## Targeted metabolite panel of control mouse skeletal muscle

Skeletal muscle from control mice in a study of C-protein-induced myositis was analysed with a targeted kit. That kit measures amino acids, biogenic amines, acylcarnitines, phosphatidylcholines and sphingomyelins. In the disease model, mice are immunized with skeletal muscle C protein, a myosin-binding protein, which triggers inflammatory muscle damage resembling human polymyositis. These animals are the control reference.

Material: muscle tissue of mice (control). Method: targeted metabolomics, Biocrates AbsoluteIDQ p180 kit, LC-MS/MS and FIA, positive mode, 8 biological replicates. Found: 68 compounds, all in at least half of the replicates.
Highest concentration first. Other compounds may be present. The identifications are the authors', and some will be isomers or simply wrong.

Taurine
Carnosine
Aspartic acid
Threonine
Tyrosine
Carnitine
Histidine
Creatinine
Methionine
PC 34:2
PC 34:1
CAR 2:0
PC 36:3
PC 36:2
PC 32:1
PC 38:4
PC 32:0
PC 40:6
SM 34:0;O2
PC 34:3
Spermidine
PC 32:2
PC 36:0
Spermine
PC 36:1
CAR 18:1
PC O-34:1
PC O-38:6
PC 38:3
PC O-38:4
SM 42:1;O2
PC O-36:4
PC O-36:2
PC O-34:2
PC 40:5
PC O-38:5
PC O-36:5
CAR 18:2
PC O-32:1
PC O-36:1
PC O-36:3
SM 42:0;O2
PC 38:0
PC O-40:4
PC O-34:3
PC O-34:0
SM 34:1;O3
PC O-38:1
PC 40:4
CAR 16:1
SM 40:1;O3
SM 42:1;O3
PC O-38:2
SM 32:1;O3
PC 38:1
PC O-36:0
PC O-32:2
PC O-42:1
CAR 14:1
SM 40:2;O3
PC O-30:1
PC 42:5
PC O-30:0
PC 40:2
PC 42:4
CAR 18:1;OH
PC 30:2
CAR 16:1;OH

Taurine and the histidine dipeptide carnosine head the list, both typical of skeletal muscle, where carnosine acts as an intracellular pH buffer. Free carnitine exceeds acetylcarnitine (CAR 2:0), and long-chain acylcarnitines sit far lower. Among lipids, PC 34:2 and PC 34:1 are the most abundant phosphatidylcholines.